## ATP1B1 – Sodium/potassium-transporting ATPase subunit beta in Felis catus

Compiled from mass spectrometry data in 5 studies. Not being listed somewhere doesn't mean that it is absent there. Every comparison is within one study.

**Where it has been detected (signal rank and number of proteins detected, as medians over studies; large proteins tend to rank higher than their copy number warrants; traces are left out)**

renal medulla | #200 of 2400 (1 study)
renal cortex | #260 of 2600 (1 study)
skeletal muscle | #250 of 2100 (1 study)
brain | #370 of 1300 (1 study)
oocytes | #1000 of 3200 (1 study)

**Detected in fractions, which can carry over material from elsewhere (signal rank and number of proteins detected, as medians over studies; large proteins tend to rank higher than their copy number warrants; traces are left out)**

kidney, amyloid fibril extract | #99 of 390 (1 study)